## Leukocyte-specific transcript 1 protein (Lst1), Mus musculus

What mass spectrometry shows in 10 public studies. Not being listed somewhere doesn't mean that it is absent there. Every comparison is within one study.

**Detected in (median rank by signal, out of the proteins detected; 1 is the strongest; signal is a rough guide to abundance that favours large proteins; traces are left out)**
splenic red pulp macrophages — rank 1400 of 6400 (1 study)
Hoxb8-derived macrophages — rank 1900 of 4300 (1 study)
microglia — rank 2700 of 7800 (2 studies, 2100 to 3400)
Hoxb8-derived neutrophils — rank 2400 of 3900 (1 study)
peritoneal macrophages — rank 3900 of 6800 (1 study)

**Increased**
LPS (100 ng/ml, 24 h) vs untrained [macrophages differentiated in culture from mouse Hoxb8 progenitors with M-CSF]: 2.2-fold (n=4)
poly(I:C) (10 µg/ml, 24 h) vs untrained [macrophages differentiated in culture from mouse Hoxb8 progenitors with M-CSF]: 3.6-fold (n=4)

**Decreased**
APP NL-G-F knock-in vs wild type, 12 months old [CD11b-positive microglia isolated from cerebrum of mice]: 2.2-fold (n=3)
24 h 2D culture of primary hepatocytes vs whole liver [primary hepatocytes isolated from liver of adult male C57BL/6NTac mice and 2D-cultured vs liver of adult male C57BL/6NTac mice]: quantified only in Liver (n=8)
Psmb7 knockout vs ROSA control knockout, both stimulated with LPS [RAW264.7-Dox-Cas9 mouse macrophage cells with Cas9 induced by doxycycline]: 1.6-fold (n=3)

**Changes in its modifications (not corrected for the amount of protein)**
S56 phosphorylation (O08843): EPO vs untreated, wild-type JAK2 [mouse Ba/F3 pro-B cells expressing JAK2]: 2.1-fold lower (n=4)
S64 phosphorylation (O08843): EPO vs untreated, wild-type JAK2 [mouse Ba/F3 pro-B cells expressing JAK2]: 1.7-fold lower (n=4)
S64 phosphorylation (O08843): ruxolitinib and EPO vs EPO alone, wild-type JAK2 [mouse Ba/F3 pro-B cells expressing JAK2]: 2.6-fold higher (n=4)
S71 phosphorylation (O08843): JAK2 V617F vs wild-type JAK2, both untreated [mouse Ba/F3 pro-B cells expressing JAK2]: 1.9-fold higher (n=4)
S71 phosphorylation (O08843): EPO vs untreated, wild-type JAK2 [mouse Ba/F3 pro-B cells expressing JAK2]: 2.4-fold lower (n=4)
S71 phosphorylation (O08843): ruxolitinib and EPO vs EPO alone, wild-type JAK2 [mouse Ba/F3 pro-B cells expressing JAK2]: 2.5-fold higher (n=4)
S73 phosphorylation (O08843): Ybx1 shRNA knockdown vs non-targeting shRNA [mouse Ba/F3 pro-B cells expressing JAK2 V617F]: 2.1-fold higher (n=4)
Y62 phosphorylation (O08843): EPO vs untreated, wild-type JAK2 [mouse Ba/F3 pro-B cells expressing JAK2]: 1.9-fold lower (n=4)
Y62 phosphorylation (O08843): ruxolitinib and EPO vs EPO alone, wild-type JAK2 [mouse Ba/F3 pro-B cells expressing JAK2]: 1.8-fold higher (n=4)
Y62 phosphorylation (O08843): quizartinib (24 h) vs untreated [mouse Ba/F3 cells expressing FLT3-ITD with the insertion in the juxtamembrane domain]: 2.6-fold higher (n=4)
Y86 phosphorylation (O08843): EPO vs untreated, wild-type JAK2 [mouse Ba/F3 pro-B cells expressing JAK2]: quantified only in WT untreated (n=4)